SERPINA3 (Serpin family A member 3), Oryctolagus cuniculus

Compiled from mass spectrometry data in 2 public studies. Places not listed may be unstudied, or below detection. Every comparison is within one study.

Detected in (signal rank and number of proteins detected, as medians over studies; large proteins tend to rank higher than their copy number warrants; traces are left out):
* heart left ventricle — no. 420 of 4300 (1 study)

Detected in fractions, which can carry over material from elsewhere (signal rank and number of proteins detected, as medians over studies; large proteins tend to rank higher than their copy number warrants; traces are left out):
* blood serum, depleted of abundant proteins — no. 48 of 310 (1 study)
* blood serum, depleted of abundant proteins (Oryctolagus cuniculus with Schistosoma japonicum) — no. 56 of 280 (1 study)

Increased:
* serum of New Zealand rabbits depleted of albumin and IgG | 6 weeks after Schistosoma japonicum infection vs before infection | 3.5-fold (n=3, technical repeats)